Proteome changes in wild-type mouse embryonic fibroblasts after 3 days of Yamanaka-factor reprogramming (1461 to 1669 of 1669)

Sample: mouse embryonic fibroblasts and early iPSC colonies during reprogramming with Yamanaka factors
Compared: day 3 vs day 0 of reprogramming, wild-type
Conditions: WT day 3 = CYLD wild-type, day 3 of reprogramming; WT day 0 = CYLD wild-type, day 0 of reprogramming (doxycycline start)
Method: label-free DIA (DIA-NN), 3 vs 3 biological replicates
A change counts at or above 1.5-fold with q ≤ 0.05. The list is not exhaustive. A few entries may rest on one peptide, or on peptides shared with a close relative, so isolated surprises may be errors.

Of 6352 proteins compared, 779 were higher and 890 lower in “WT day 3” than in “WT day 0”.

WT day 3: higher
Ccnh (Cyclin-H) [Q61458]: 1.5-fold
Ncbp1 (Nuclear cap-binding protein subunit 1) [Q3UYV9]: 1.5-fold
Psmd14 (26S proteasome non-ATPase regulatory subunit 14) [O35593]: 1.5-fold
H2ax/H2ac21 (Histone H2AX) [P27661]: 1.5-fold
Gfm1 (Elongation factor G, mitochondrial) [Q8K0D5]: 1.5-fold
Ddx55 (ATP-dependent RNA helicase DDX55) [Q6ZPL9]: 1.5-fold
Rabggtb (Geranylgeranyl transferase type-2 subunit beta) [P53612]: 1.5-fold
Trim33 (E3 ubiquitin-protein ligase TRIM33) [Q99PP7]: 1.5-fold
Snrpb/Snrpn (Small nuclear ribonucleoprotein-associated protein B) [P27048]: 1.5-fold
Tarbp2 (RISC-loading complex subunit TARBP2) [P97473]: 1.5-fold
Larp4b (La-related protein 4B) [Q6A0A2]: 1.5-fold
RtcA (RNA 3'-terminal phosphate cyclase) [Q9D7H3]: 1.5-fold
Rfc5 (Replication factor C subunit 5) [Q9D0F6]: 1.5-fold
Ddx18 (ATP-dependent RNA helicase DDX18) [Q8K363]: 1.5-fold
Vps13a (Intermembrane lipid transfer protein VPS13A) [Q5H8C4]: 1.5-fold
Mrto4 (mRNA turnover protein 4 homolog) [Q9D0I8]: 1.5-fold
Ptgr3 (Prostaglandin reductase-3) [Q8BGC4]: 1.5-fold
Eif2s1 (Eukaryotic translation initiation factor 2 subunit 1) [Q6ZWX6]: 1.5-fold

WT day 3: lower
Slc12a4 (Solute carrier family 12 member 4) [Q9JIS8]: 1.8-fold
Zcchc24 (Zinc finger CCHC domain-containing protein 24) [B2RVL6]: 1.8-fold
Txndc12 (Thioredoxin domain-containing protein 12) [Q9CQU0]: 1.8-fold
Ssh1 (Protein phosphatase Slingshot homolog 1) [Q76I79]: 1.8-fold
Ndufs7 (NADH dehydrogenase [ubiquinone] iron-sulfur protein 7, mitochondrial) [Q9DC70]: 1.8-fold
Agps (Alkyldihydroxyacetonephosphate synthase, peroxisomal) [Q8C0I1]: 1.8-fold
Scpep1 (Retinoid-inducible serine carboxypeptidase) [Q920A5]: 1.8-fold
Maged1 (Melanoma-associated antigen D1) [Q9QYH6]: 1.8-fold
Stau2 (Double-stranded RNA-binding protein Staufen homolog 2) [Q8CJ67]: 1.8-fold
Gkap1 (G kinase-anchoring protein 1) [Q9JMB0]: 1.8-fold
Hspa13 (Heat shock 70 kDa protein 13) [Q8BM72]: 1.8-fold
Ndufb5 (NADH dehydrogenase [ubiquinone] 1 beta subcomplex subunit 5, mitochondrial) [Q9CQH3]: 1.8-fold
Pdia4 (Protein disulfide-isomerase A4) [P08003]: 1.8-fold
Mtfr1 (Mitochondrial fission regulator 1) [Q99MB2]: 1.8-fold
Erp44 (Endoplasmic reticulum resident protein 44) [Q9D1Q6]: 1.8-fold
Fam3c (Protein FAM3C) [Q91VU0]: 1.8-fold
Efr3a (Protein EFR3 homolog A) [Q8BG67]: 1.8-fold
Plod3 (Multifunctional procollagen lysine hydroxylase and glycosyltransferase LH3) [Q9R0E1]: 1.8-fold
Rras2 (Ras-related protein R-Ras2) [P62071]: 1.8-fold
Hspa5 (Endoplasmic reticulum chaperone BiP) [P20029]: 1.8-fold
Hsp90b1 (Endoplasmin) [P08113]: 1.8-fold
Anxa6 (Annexin A6) [P14824]: 1.8-fold
Inppl1 (Phosphatidylinositol 3,4,5-trisphosphate 5-phosphatase 2) [Q6P549]: 1.8-fold
Capn2 (Calpain-2 catalytic subunit) [O08529]: 1.8-fold
Cdc42bpa (Serine/threonine-protein kinase MRCK alpha) [Q3UU96]: 1.8-fold
Tmem43 (Transmembrane protein 43) [Q9DBS1]: 1.8-fold
Sdhaf1 (Succinate dehydrogenase assembly factor 1, mitochondrial) [Q3U276]: 1.8-fold
Uckl1 (Uridine-cytidine kinase-like 1) [Q91YL3]: 1.8-fold
Nup210 (Nuclear pore membrane glycoprotein 210) [Q9QY81]: 1.8-fold
Gcdh (Glutaryl-CoA dehydrogenase, mitochondrial) [Q60759]: 1.8-fold
Rbm15b (Putative RNA-binding protein 15B) [Q6PHZ5]: 1.8-fold
Tfg (TFG protein) [Q9Z1A1]: 1.7-fold
Tm2d2 (TM2 domain-containing protein 2) [Q8R0I4]: 1.7-fold
Frmd4a (FERM domain-containing protein 4A) [Q8BIE6]: 1.7-fold
Prrx1 (Paired mesoderm homeobox protein 1) [P63013]: 1.7-fold
Nucb1 (Nucleobindin-1) [Q02819]: 1.7-fold
Fkbp2 (Peptidyl-prolyl cis-trans isomerase FKBP2) [P45878]: 1.7-fold
Cd151 (CD151 antigen) [O35566]: 1.7-fold
Sik3 (Serine/threonine-protein kinase SIK3) [Q6P4S6]: 1.7-fold
Acaa1a (3-ketoacyl-CoA thiolase A, peroxisomal) [Q921H8]: 1.7-fold
Sptan1 (Spectrin alpha chain, non-erythrocytic 1) [P16546]: 1.7-fold
Mbnl1 (Muscleblind-like protein 1) [Q9JKP5]: 1.7-fold
Gpkow (G-patch domain and KOW motifs-containing protein) [Q56A08]: 1.7-fold
Kdsr (3-ketodihydrosphingosine reductase) [Q6GV12]: 1.7-fold
Bcl7c (B-cell CLL/lymphoma 7 protein family member C) [O08664]: 1.7-fold
Jade1 (Protein Jade-1) [Q6ZPI0]: 1.7-fold
Plod2 (Procollagen-lysine,2-oxoglutarate 5-dioxygenase 2) [Q9R0B9]: 1.7-fold
Pbx3/Pbx2/Pbx1 (Pre-B-cell leukemia transcription factor 3) [O35317]: 1.7-fold
Mettl6 (tRNA N(3)-cytidine methyltransferase METTL6) [Q8BVH9]: 1.7-fold
Rnf214 (RING finger protein 214) [Q8BFU3]: 1.7-fold
Utrn (Utrophin) [E9Q6R7]: 1.7-fold
Eml1 (Echinoderm microtubule-associated protein-like 1) [Q05BC3]: 1.7-fold
Timp1 (Metalloproteinase inhibitor 1) [P12032]: 1.7-fold
Plekhb2 (Pleckstrin homology domain-containing family B member 2) [Q9QZC7]: 1.7-fold
Snx17 (Sorting nexin-17) [Q8BVL3]: 1.7-fold
Pimreg (Protein PIMREG) [Q8BFY7]: 1.7-fold
Reep5 (Receptor expression-enhancing protein 5) [Q60870]: 1.7-fold
Mccc2 (Methylcrotonoyl-CoA carboxylase beta chain, mitochondrial) [Q3ULD5]: 1.7-fold
Rai1 (Retinoic acid-induced protein 1) [Q61818]: 1.7-fold
Pml (Protein PML) [Q60953]: 1.7-fold
Atp2c1 (Calcium-transporting ATPase type 2C member 1) [Q80XR2]: 1.7-fold
Znf281 (Zinc finger protein 281) [Q99LI5]: 1.7-fold
Rrbp1 (Ribosome-binding protein 1) [Q99PL5]: 1.7-fold
Mcfd2 (Multiple coagulation factor deficiency protein 2 homolog) [Q8K5B2]: 1.7-fold
Arhgef10 (Rho guanine nucleotide exchange factor 10) [Q8C033]: 1.7-fold
Galnt2 (Polypeptide N-acetylgalactosaminyltransferase 2) [Q6PB93]: 1.7-fold
Ckap4 (Cytoskeleton-associated protein 4) [Q8BMK4]: 1.7-fold
Washc1 (WASH complex subunit 1) [Q8VDD8]: 1.7-fold
Rab5a (Ras-related protein Rab-5A) [Q9CQD1]: 1.7-fold
Tasor (Protein TASOR) [Q69ZR9]: 1.7-fold
Lamtor1 (Ragulator complex protein LAMTOR1) [Q9CQ22]: 1.7-fold
Mfn2 (Mitofusin-2) [Q80U63]: 1.7-fold
Ano6 (Anoctamin-6) [Q6P9J9]: 1.7-fold
Tmed7 (Transmembrane p24-trafficking protein 7) [D3YZZ5]: 1.7-fold
Ptpra (Receptor-type tyrosine-protein phosphatase alpha) [P18052]: 1.7-fold
Sdf2 (Stromal cell-derived factor 2) [Q9DCT5]: 1.7-fold
Slc4a2 (Anion exchange protein 2) [P13808]: 1.7-fold
Wnk1 (Serine/threonine-protein kinase WNK1) [P83741]: 1.7-fold
Sec24b (Sec24-related gene family, member B (S. cerevisiae)) [Q80ZX0]: 1.7-fold
Mob4 (MOB-like protein phocein) [Q6PEB6]: 1.7-fold
Dlgap4 (Disks large-associated protein 4) [B1AZP2]: 1.7-fold
Zc3h7b (Zinc finger CCCH type-containing 7B) [F8VPP8]: 1.7-fold
Prc1 (Protein regulator of cytokinesis 1) [Q99K43]: 1.7-fold
Abcg2 (Broad substrate specificity ATP-binding cassette transporter ABCG2) [Q7TMS5]: 1.7-fold
Ppp1r12b/Ppp1r12a (Protein phosphatase 1 regulatory subunit 12B) [Q8BG95]: 1.7-fold
Ppib (Peptidyl-prolyl cis-trans isomerase B) [P24369]: 1.7-fold
Arid1b (AT-rich interactive domain-containing protein 1B) [E9Q4N7]: 1.7-fold
Naxe (NAD(P)H-hydrate epimerase) [Q8K4Z3]: 1.7-fold
Mpdz (Multiple PDZ domain protein) [Q8VBX6]: 1.7-fold
Piezo1 (Piezo-type mechanosensitive ion channel component 1) [E2JF22]: 1.7-fold
Vps37d (Vacuolar protein sorting-associated protein 37D) [Q810I0]: 1.7-fold
Tmcc3 (Transmembrane and coiled-coil domain protein 3) [Q8R310]: 1.7-fold
Fxr2 (RNA-binding protein FXR2) [Q9WVR4]: 1.7-fold
Sh3pxd2a (SH3 and PX domain-containing protein 2A) [O89032]: 1.7-fold
Rsu1 (Ras suppressor protein 1) [Q01730]: 1.7-fold
Aldh7a1 (Alpha-aminoadipic semialdehyde dehydrogenase) [Q9DBF1]: 1.7-fold
Enah (Protein enabled homolog) [Q03173]: 1.7-fold
Fbxo28 (F-box only protein 28) [Q8BIG4]: 1.7-fold
Faf2 (FAS-associated factor 2) [Q3TDN2]: 1.7-fold
Gabarap (Gamma-aminobutyric acid receptor-associated protein) [Q9DCD6]: 1.6-fold
Taf15 (TAF15 RNA polymerase II, TATA box binding protein (TBP)-associated factor) [Q8BQ46]: 1.6-fold
Cdca2 (Cell division cycle-associated protein 2) [Q14B71]: 1.6-fold
Phlda3 (Pleckstrin homology-like domain family A member 3) [Q9WV95]: 1.6-fold
Atp6v0d1 (V-type proton ATPase subunit d 1) [P51863]: 1.6-fold
Wdfy1 (WD repeat and FYVE domain-containing protein 1) [E9Q4P1]: 1.6-fold
Ahnak (AHNAK nucleoprotein (desmoyokin)) [E9Q616]: 1.6-fold
Cdc42se1 (CDC42 small effector protein 1) [Q8BHL7]: 1.6-fold
Mllt10 (Protein AF-10) [O54826]: 1.6-fold
Znf592 (Zinc finger protein 592) [Q8BHZ4]: 1.6-fold
Cnpy4 (Protein canopy homolog 4) [Q8BQ47]: 1.6-fold
Nherf2 (Na(+)/H(+) exchange regulatory cofactor NHE-RF2) [Q9JHL1]: 1.6-fold
Rabac1 (Prenylated Rab acceptor protein 1) [Q9Z0S9]: 1.6-fold
Cast (Calpastatin) [P51125]: 1.6-fold
Tln1 (Talin-1) [P26039]: 1.6-fold
Mrpl21 (Large ribosomal subunit protein bL21m) [Q9D1N9]: 1.6-fold
Cavin3 (Caveolae-associated protein 3) [Q91VJ2]: 1.6-fold
Stam (Signal transducing adapter molecule 1) [P70297]: 1.6-fold
Arpc1b (Actin-related protein 2/3 complex subunit 1B) [Q9WV32]: 1.6-fold
mt-Nd2 (NADH-ubiquinone oxidoreductase chain 2) [P03893]: 1.6-fold
Ndufv1 (NADH dehydrogenase [ubiquinone] flavoprotein 1, mitochondrial) [Q91YT0]: 1.6-fold
Mia2 (Melanoma inhibitory activity protein 2) [Q91ZV0]: 1.6-fold
Pip4p2 (Type 2 phosphatidylinositol 4,5-bisphosphate 4-phosphatase) [Q9CZX7]: 1.6-fold
Trim24 (Transcription intermediary factor 1-alpha) [Q64127]: 1.6-fold
Map4k5 (Mitogen-activated protein kinase kinase kinase kinase 5) [Q8BPM2]: 1.6-fold
Mpp1 (55 kDa erythrocyte membrane protein) [P70290]: 1.6-fold
Cul7 (Cullin-7) [Q8VE73]: 1.6-fold
Rab5c (Ras-related protein Rab-5C) [P35278]: 1.6-fold
Slc7a6 (Y+L amino acid transporter 2) [Q8BGK6]: 1.6-fold
Ptpn12 (Tyrosine-protein phosphatase non-receptor type 12) [P35831]: 1.6-fold
Grb10 (Growth factor receptor-bound protein 10) [Q60760]: 1.6-fold
Rdh14 (Retinol dehydrogenase 14) [Q9ERI6]: 1.6-fold
Itm2b (Integral membrane protein 2B) [O89051]: 1.6-fold
Ndufb9 (NADH dehydrogenase [ubiquinone] 1 beta subcomplex subunit 9) [Q9CQJ8]: 1.6-fold
Pacsin3 (Protein kinase C and casein kinase II substrate protein 3) [Q99JB8]: 1.6-fold
Scarb1 (Scavenger receptor class B member 1) [Q61009]: 1.6-fold
Trip11 (Thyroid hormone receptor interactor 11) [E9Q512]: 1.6-fold
Rassf8 (Ras association domain-containing protein 8) [Q8CJ96]: 1.6-fold
Wipi2 (WD repeat domain phosphoinositide-interacting protein 2) [Q80W47]: 1.6-fold
Glmp (Glycosylated lysosomal membrane protein) [Q9JHJ3]: 1.6-fold
Farp2 (FERM, ARHGEF and pleckstrin domain-containing protein 2) [Q91VS8]: 1.6-fold
Pdia3 (Protein disulfide-isomerase A3) [P27773]: 1.6-fold
Lamp2 (Lysosome-associated membrane glycoprotein 2) [P17047]: 1.6-fold
Ilf3 (Interleukin enhancer-binding factor 3) [Q9Z1X4]: 1.6-fold
Rab33b (Ras-related protein Rab-33B) [O35963]: 1.6-fold
Hnrnpul1 (Heterogeneous nuclear ribonucleoprotein U-like protein 1) [Q8VDM6]: 1.6-fold
Grb14 (Growth factor receptor-bound protein 14) [Q9JLM9]: 1.6-fold
Golgb1 (Golgi autoantigen, golgin subfamily b, macrogolgin 1) [E9PVZ8]: 1.6-fold
Tm9sf3 (Transmembrane 9 superfamily member 3) [Q9ET30]: 1.6-fold
Stx4 (Syntaxin-4) [P70452]: 1.6-fold
Pakap (PALM2-AKAP2 fusion protein) [O54931]: 1.6-fold
Mtcl2 (Microtubule cross-linking factor 2) [E1U8D0]: 1.6-fold
Rab11a (Ras-related protein Rab-11A) [P62492]: 1.6-fold
Golga5 (Golgin subfamily A member 5) [Q9QYE6]: 1.6-fold
Prkar2b (cAMP-dependent protein kinase type II-beta regulatory subunit) [P31324]: 1.6-fold
Msra (Mitochondrial peptide methionine sulfoxide reductase) [Q9D6Y7]: 1.6-fold
Rab31 (Ras-related protein Rab-31) [Q921E2]: 1.6-fold
Cggbp1 (CGG triplet repeat-binding protein 1) [Q8BHG9]: 1.6-fold
Flii (Protein flightless-1 homolog) [Q9JJ28]: 1.6-fold
Naxd (ATP-dependent (S)-NAD(P)H-hydrate dehydratase) [Q9CZ42]: 1.6-fold
P4hb (Protein disulfide-isomerase) [P09103]: 1.6-fold
Rab7a (Ras-related protein Rab-7a) [P51150]: 1.6-fold
Fads3 (Fatty acid desaturase 3) [Q9JJE7]: 1.6-fold
Ptgr1 (Prostaglandin reductase 1) [Q91YR9]: 1.6-fold
Ago2 (Protein argonaute-2) [Q8CJG0]: 1.6-fold
Ndufa10 (NADH dehydrogenase [ubiquinone] 1 alpha subcomplex subunit 10, mitochondrial) [Q99LC3]: 1.6-fold
Q6PIU9 (Uncharacterized protein FLJ45252 homolog): 1.6-fold
Cyb5r3 (NADH-cytochrome b5 reductase 3) [Q9DCN2]: 1.5-fold
Tpx2 (Targeting protein for Xklp2) [A2APB8]: 1.5-fold
Kifc3 (Kinesin-like protein KIFC3) [O35231]: 1.5-fold
Wdr82 (WD repeat-containing protein 82) [Q8BFQ4]: 1.5-fold
Camk2g (Calcium/calmodulin-dependent protein kinase type II subunit gamma) [Q923T9]: 1.5-fold
Pxk (PX domain-containing protein kinase-like protein) [Q8BX57]: 1.5-fold
Hspa1b (Heat shock 70 kDa protein 1B) [P17879]: 1.5-fold
Fnbp4 (Formin-binding protein 4) [Q6ZQ03]: 1.5-fold
Farp1 (FERM, ARHGEF and pleckstrin domain-containing protein 1) [F8VPU2]: 1.5-fold
Rbfox2 (RNA binding protein fox-1 homolog 2) [Q8BP71]: 1.5-fold
Phactr4 (Phosphatase and actin regulator 4) [Q501J7]: 1.5-fold
Ndufc2 (NADH dehydrogenase [ubiquinone] 1 subunit C2) [Q9CQ54]: 1.5-fold
Rala (Ras-related protein Ral-A) [P63321]: 1.5-fold
Gnai2 (Guanine nucleotide-binding protein G(i) subunit alpha-2) [P08752]: 1.5-fold
Fmn1 (Formin-1) [Q05860]: 1.5-fold
Cyp20a1 (Cytochrome P450 20A1) [Q8BKE6]: 1.5-fold
Mbnl2/Mbnl1 (Muscleblind-like protein 2) [Q8C181]: 1.5-fold
Riok3 (Serine/threonine-protein kinase RIO3) [Q9DBU3]: 1.5-fold
Cep170b (Centrosomal protein of 170 kDa protein B) [Q80U49]: 1.5-fold
Luzp1 (Leucine zipper protein 1) [Q8R4U7]: 1.5-fold
Stau1 (Double-stranded RNA-binding protein Staufen homolog 1) [Q9Z108]: 1.5-fold
Cdca8 (Borealin) [Q8BHX3]: 1.5-fold
Creld2 (Protein disulfide isomerase Creld2) [Q9CYA0]: 1.5-fold
Cox4i1 (Cytochrome c oxidase subunit 4 isoform 1, mitochondrial) [P19783]: 1.5-fold
Nsd3 (Histone-lysine N-methyltransferase NSD3) [Q6P2L6]: 1.5-fold